# Spice1 Spindle and centriole-associated protein 1 in Mus musculus

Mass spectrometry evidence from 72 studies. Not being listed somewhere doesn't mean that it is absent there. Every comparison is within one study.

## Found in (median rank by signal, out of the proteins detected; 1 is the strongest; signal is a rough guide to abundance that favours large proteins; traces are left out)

* spermatocytes	no. 1500 of 7000 (1 study)
* mini-oocytes	no. 2000 of 6000 (1 study)
* spermatogonia	no. 1900 of 5900 (2 studies, 1900 to 2000)
* round spermatids	no. 2300 of 6100 (2 studies, 1200 to 3400)
* full-grown oocytes	no. 2200 of 4200 (1 study)
* testis	no. 3100 of 8400 (5 studies, 2300 to 5400)
* naive CD4+ T cells	no. 2300 of 4200 (2 studies, 2300 to 2400)
* CGR8 cells	no. 2800 of 6000 (1 study)
* pluripotent stem cells	no. 3000 of 7000 (1 study)
* naive CD8+ T cells	no. 2800 of 4700 (2 studies, 2700 to 2900)
* B cells	no. 3500 of 6800 (2 studies, 3400 to 3600)
* gastruloids	no. 3000 of 5000 (1 study)
* embryonic stem cells	no. 3400 of 6200 (12 studies, middle half 3200 to 3700)
* Th2 cells	no. 3800 of 7200 (1 study)
* ovary	no. 4100 of 7900 (1 study)
* posterior presomitic mesoderm	no. 4000 of 7400 (1 study)
* peritoneal mast cells	no. 3300 of 4700 (1 study)
* anterior presomitic mesoderm	no. 4200 of 7500 (1 study)
* E0771 cells	no. 3800 of 6000 (1 study)
* embryo head	no. 4300 of 7400 (1 study)
* glomerulus	no. 4300 of 7400 (2 studies, 3500 to 5100)
* T cells	no. 4200 of 6800 (2 studies, 3400 to 4900)
* embryo	no. 3800 of 5700 (1 study)
* head	no. 3900 of 5800 (1 study)
* somites	no. 4500 of 7500 (1 study)
* mIMCD3 cells	no. 3800 of 5400 (1 study)
* CD8+ T cells	no. 4400 of 6800 (5 studies, 1000 to 4600)
* mast cells	no. 4400 of 6600 (1 study)
* CD4+ T cells	no. 4600 of 7100 (3 studies, 3300 to 5200)
* retina	no. 4700 of 7300 (3 studies, 2000 to 4800)
* microglia	no. 4400 of 6300 (1 study)
* blood progenitor cells	no. 5100 of 8300 (1 study)
* kidney	no. 4700 of 6800 (1 study)
* lung	no. 5800 of 9700 (1 study)
* B16-F10 cells	no. 5200 of 7400 (1 study)
* glomeruli	no. 6000 of 9700 (1 study)

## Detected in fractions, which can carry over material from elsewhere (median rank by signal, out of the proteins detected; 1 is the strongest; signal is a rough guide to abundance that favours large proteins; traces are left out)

* pluripotent stem cells, chromatin	no. 770 of 5600 (1 study)
* pachytene/diplotene/diakinesis spermatocytes, chromatin	no. 530 of 2000 (1 study)

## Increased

* Usp30 knockout vs wild type, IL-2 maintained, in in vitro activated cytotoxic T lymphocytes from mouse, maintained in IL-2: 1.6x (n=4)
* wild-type Citrobacter rodentium infection vs uninfected, in intestinal epithelial cells isolated from the colon of mice: 1.7x (n=2)
* 4F mini-oocytes (day 21) vs in vivo fully grown oocytes, in oocyte-like cells (mini-oocytes) induced in culture from mouse embryonic stem cells vs fully grown oocytes collected from ovaries of mice: 1.7x (n=3)

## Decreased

* LPS + IL-4 stimulation vs naive, in primary B cells from mouse lymph nodes, activated in culture: 4x (n=3)
* LPS and IL-4 (24 h) vs naive, in CD19+ B cells sorted from lymph nodes of adult C57BL/6 mice: 1.9x (n=3)
* anti-CD40 (40 h) vs naive, in B cells purified from lymph nodes of adult C57BL/6 mice: 1.9x (n=3)
* anti-CD40 + IL-4 (40 h) vs naive, in B cells purified from lymph nodes of adult C57BL/6 mice: 2.2x (n=3)
* anti-IgM (40 h) vs naive, in B cells purified from lymph nodes of adult C57BL/6 mice: 3.8x (n=3)
* anti-IgM + anti-CD40 (40 h) vs naive, in B cells purified from lymph nodes of adult C57BL/6 mice: 2.6x (n=3); this study has 2 more such comparisons
* adenine-induced chronic kidney disease vs control diet, both vehicle-treated, in tibial bone marrow of adult male C57BL/6JCrl mice: 1.7x (n=5)
* CD3/CD28 activation for 24 h vs non-stimulated, empty vector, in primary CD4+ T cells from mice transduced with an empty vector: 1.5x (n=4)
* CD3/CD28 activation for 48 h vs non-stimulated, empty vector, in primary CD4+ T cells from mice transduced with an empty vector: 1.5x (n=4)
* CD3/CD28 stimulation for 48 h vs not stimulated, Foxk1 knockout, in CD8+ T cells from wild-type mice: 1.8x (n=4)
* CYLD-deficient vs wild-type, day 3 of reprogramming, in mouse embryonic fibroblasts and early iPSC colonies during reprogramming with Yamanaka factors: 1.7x (n=3)
* serum/LIF steady state vs 2iL ground state, in mouse E14Tg2a embryonic stem cells: 2x (n=3)
* epiblast-like stem cells (72 h) vs 2iL ground state, in mouse E14Tg2a embryonic stem cells: 1.7x (n=3)
* 2iL to serum/LIF for 1 day vs 2iL, in mouse E14Tg2a embryonic stem cells: 2.1x (n=3)
* 2iL to serum/LIF for 3 days vs 2iL, in mouse E14Tg2a embryonic stem cells: 2.6x (n=3)
* CMTR1 conditional knockout (Emx1-Cre) vs wild type, in hippocampus of 10-week-old male mice: 1.4x (n=4)
* Slc6a6 (TauT) knockout vs wild type, in Lin-negative leukemia stem cells sorted from spleens of leukemic mice: 1.9x (n=5)
* IgE, IL-4 and IL-33 vs untreated, in cultured primary mouse mast cells: 1.6x (n=4)
* postnatal day 15 vs day 10, in oocytes isolated from mouse ovaries: 2x (n=6)
* Ddx41 KI/KI knock-in vs wild type, in retina of mice: 1.5x (n=3)
* round spermatids vs late diplotene spermatocytes, in sorted male germ cells from mouse testis: 1.6x (n=3)

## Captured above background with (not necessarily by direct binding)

* cilia-targeted BioID2 vs BioID2 alone, both wild type, in streptavidin pull-downs from biotin-labelled mouse IMCD3 cells: 2x (n=6, technical repeats)

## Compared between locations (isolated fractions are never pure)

* outer nuclear layer vs photoreceptor segments, in control mice, in Mus musculus: 10x lower (n=6)

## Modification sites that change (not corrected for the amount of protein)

* S240 phosphorylation (Q8C804): JAK2 V617F vs wild-type JAK2, both untreated, in mouse Ba/F3 pro-B cells expressing JAK2: quantified only in V617F untreated (n=4)
* S765 phosphorylation (Q8C804): insulin (100 nM, 10 min) vs no insulin, in control cells, in mouse 3T3-L1 adipocytes differentiated in culture: 16x higher (n=6)
* S766 phosphorylation (Q8C804): insulin (100 nM, 10 min) vs no insulin, in MPQ-treated cells, in mouse 3T3-L1 adipocytes differentiated in culture: 2.6x higher (n=4)
* S766 phosphorylation (Q8C804): MEK inhibitor vs DMSO, in mouse Ba/F3 pro-B cells expressing JAK2 V617F: 2.1x lower (n=4)
* S766 phosphorylation (UID123305): 1 Gy X-rays vs unirradiated, 4 h after irradiation, in mouse IB10 embryonic stem cells: 1.6x lower (n=6)
* S769 phosphorylation (Q8C804): insulin (100 nM, 10 min) vs no insulin, in MPQ-treated cells, in mouse 3T3-L1 adipocytes differentiated in culture: 3.2x higher (n=4)
* S769 phosphorylation (Q8C804): MEK inhibitor vs DMSO, in mouse Ba/F3 pro-B cells expressing JAK2 V617F: 2.1x lower (n=4)
* S769 phosphorylation (UID123306): 1 Gy X-rays vs unirradiated, 4 h after irradiation, in mouse IB10 embryonic stem cells: 1.6x lower (n=6)
* S773 phosphorylation (UID123307): 0.1 Gy X-rays vs unirradiated, 0.5 h after irradiation, in mouse IB10 embryonic stem cells: 2.9x higher (n=6)
* T236 phosphorylation (Q8C804): JAK2 V617F vs wild-type JAK2, both untreated, in mouse Ba/F3 pro-B cells expressing JAK2: quantified only in V617F untreated (n=4)
* T236 phosphorylation (Q8C804): Ybx1 shRNA knockdown vs non-targeting shRNA, in mouse Ba/F3 pro-B cells expressing JAK2 V617F: 1.7x lower (n=4)